## Lonp1, Lon protease homolog, mitochondrial, Rattus norvegicus [Q924S5]

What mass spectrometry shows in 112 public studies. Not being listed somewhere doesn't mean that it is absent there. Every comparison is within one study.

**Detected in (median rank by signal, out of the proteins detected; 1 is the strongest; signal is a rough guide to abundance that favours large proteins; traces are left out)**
• R28 cells: rank 130 of 4200 (1 study)
• cardiomyocyte-neuron co-culture: rank 120 of 2500 (1 study)
• Sertoli cells: rank 200 of 4400 (1 study)
• left ventricle: rank 260 of 5400 (1 study)
• INS-1 cells: rank 270 of 5000 (1 study)
• left atrium: rank 310 of 5600 (1 study)
• neurointermediate lobe of pituitary: rank 360 of 7400 (2 studies, 330 to 390)
• right atrium: rank 320 of 5700 (1 study)
• heart ventricle: rank 230 of 2100 (1 study)
• cardiomyocytes: rank 300 of 3500 (4 studies, 180 to 780)
• cardiac fibroblasts: rank 270 of 2800 (1 study)
• RCS cells: rank 310 of 3400 (1 study)
• right ventricle: rank 310 of 3200 (2 studies, 260 to 360)
• INS-1E cells: rank 460 of 6300 (2 studies, 220 to 700)
• bone marrow mesenchymal stromal cells: rank 520 of 7300 (1 study)
• NR8383 macrophages: rank 230 of 1300 (1 study)
• NR8383 cells: rank 390 of 3700 (2 studies, 210 to 570)
• oligodendrocyte precursor cells: rank 390 of 3400 (1 study)
• heart left ventricle: rank 380 of 3300 (4 studies, 110 to 660)
• heart primordium: rank 560 of 7200 (1 study)
• kidney tubules: rank 520 of 5900 (1 study)
• ovary: rank 340 of 2400 (1 study)
• primitive heart tube: rank 650 of 7100 (1 study)
• nucleus accumbens: rank 600 of 5900 (2 studies, 260 to 950)
• INS-1 832/13 cells: rank 450 of 3200 (1 study)
• spermatocytes: rank 540 of 4300 (1 study)
• glomerulus: rank 650 of 6200 (1 study)
• C6 cells: rank 280 of 1100 (2 studies, 270 to 290)
• kidney: rank 540 of 4000 (6 studies, 460 to 770)
• atrial cardiomyocytes: rank 590 of 4400 (1 study)
• spermatids: rank 590 of 4200 (1 study)
• liver: rank 540 of 3000 (14 studies, middle half 380 to 600)
• frontal cortex: rank 780 of 5800 (2 studies, 630 to 920)
• medial amygdala: rank 690 of 4500 (1 study)
• heart: rank 490 of 2100 (14 studies, middle half 330 to 520)
• primary hepatocytes: rank 520 of 2200 (1 study)
• lateral septum: rank 690 of 3800 (1 study)
• hippocampus: rank 780 of 4400 (9 studies, middle half 580 to 1100)
• astrocytes: rank 550 of 2200 (2 studies, 480 to 620)
• neocortex: rank 690 of 3300 (1 study)
• medial prefrontal cortex: rank 820 of 4500 (1 study)
• cortical neurons: rank 740 of 3300 (2 studies, 440 to 1000)
• prostate: rank 810 of 3900 (1 study)
• plantaris muscle: rank 440 of 1100 (1 study)
• cerebral cortex: rank 880 of 3900 (1 study)
• thymus: rank 880 of 3800 (1 study)
• brain: rank 840 of 3200 (9 studies, middle half 570 to 870)
• cultured neuronal cells: rank 1200 of 6300 (1 study)
• colon: rank 630 of 1800 (1 study)
• liver microtissues: rank 450 of 880 (1 study)
• lung: rank 1100 of 5100 (3 studies, 1100 to 1600)
• submandibular gland: rank 1100 of 4700 (1 study)
• spinal cord: rank 1300 of 5500 (4 studies, 1200 to 2000)
• visual cortex: rank 740 of 1900 (1 study)
• muscle: rank 660 of 1400 (1 study)
• cerebellar white matter: rank 1200 of 4900 (1 study)
• testis: rank 1000 of 3000 (4 studies, 890 to 1400)
• spleen: rank 980 of 2600 (1 study)
• skeletal muscle: rank 980 of 2600 (2 studies, 710 to 1200)
• cerebellum molecular layer: rank 1500 of 5100 (1 study)
• PC12 cells: rank 1300 of 3700 (2 studies, 770 to 1800)
• cochlea: rank 960 of 2000 (1 study)
• trigeminal ganglion: rank 1700 of 4800 (1 study)
• spinal dorsal horn: rank 1100 of 1700 (1 study)

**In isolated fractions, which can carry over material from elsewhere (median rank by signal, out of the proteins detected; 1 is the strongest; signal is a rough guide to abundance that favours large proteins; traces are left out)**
• cardiomyocytes, membranes and myofilaments: rank 110 of 1500 (1 study)
• INS-1E cells, membranes: rank 280 of 9300 (1 study)
• adrenal cortex, extracellular matrix: rank 47 of 170 (1 study)
• cultured neurons, membranes: rank 190 of 2300 (1 study)
• heart, mitochondria: rank 110 of 790 (1 study)
• frontal cortex, synaptosomes: rank 410 of 6700 (1 study)
• hippocampus, synaptoneurosomes: rank 370 of 3800 (1 study)
• prefrontal cortex, synaptosomes: rank 270 of 1800 (1 study)
• hippocampus, synaptosomes: rank 360 of 2100 (1 study)
• right ventricle, mitochondria: rank 510 of 2500 (1 study)
• striatum, membranes: rank 530 of 2400 (1 study)
• juxtamedullary renal cortex, depleted of abundant proteins: rank 430 of 1500 (1 study)
• outer renal cortex, depleted of abundant proteins: rank 440 of 1500 (1 study)
• L6 myoblasts, membranes: rank 920 of 6200 (1 study)
• INS-1E cells, nucleus: rank 1400 of 9300 (1 study)

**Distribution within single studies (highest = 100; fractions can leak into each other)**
• kidney 100, liver 98, heart 84, brain 52, down to lung 21
• kidney 100, skeletal muscle 32, testis 31, lung 27
• kidney 100, liver 82, brain 57, testis 47
• angiotumoroids 100, microvascular fragment spheroids 69, tumor cell spheroids 35
• fractions of INS-1E cells: membranes 100, whole 36, nucleus 21, cytoplasm 1

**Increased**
• angiotumoroid (tumor cells plus microvascular fragments) vs tumor cell spheroid [angiotumoroids of primary rat breast tumor cells co-cultured with adipose-derived microvascular fragments in low-attachment culture vs spheroids of primary rat breast tumor cells grown in low-attachment culture]: 2.7× (n=4)
• 3 days of differentiation vs undifferentiated myoblasts [membrane-enriched fraction of rat L6 myoblast cell line differentiated into myotubes]: 1.5× (n=3)
• 7-day myotubes vs undifferentiated myoblasts [membrane-enriched fraction of rat L6 myoblast cell line differentiated into myotubes]: 2.3× (n=3)

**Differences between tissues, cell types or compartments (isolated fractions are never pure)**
• outer fraction vs inner fraction [decellularized extracellular matrix from adult Sprague-Dawley rat adrenal cortex]: 2.9× lower (n=6)
• C6 glioma cells vs astrocytes [Rattus norvegicus]: 1.7× higher (n=11)
• cytoplasm vs total lysate [Rattus norvegicus INS-1E cells]: 54× lower (n=3)
• membrane fraction vs total lysate [Rattus norvegicus INS-1E cells]: 2.2× higher (n=3)
• nucleus vs total lysate [Rattus norvegicus INS-1E cells]: 1.7× lower (n=3)
• kidney vs lung [Rattus norvegicus]: 5.1× higher (n=8, technical repeats)
• tubules vs glomeruli, after ex vivo perifusion [Rattus norvegicus]: 1.7× higher (n=3)
• left atrium vs left ventricle [heart tissue of rats]: 1.6× lower (n=3)
• lung vs kidney [Rattus norvegicus]: 3.9× lower (n=4)
• right atrium vs right ventricle [heart tissue of rats]: 1.6× lower (n=3)
• leg muscle vs kidney [Rattus norvegicus]: 2.8× lower (n=4)
• testis vs liver, both fresh frozen [Rattus norvegicus]: 2× lower (n=4)
• testis vs kidney [Rattus norvegicus]: 3.1× lower (n=4)
• testis vs liver [Rattus norvegicus]: 1.8× lower (n=3)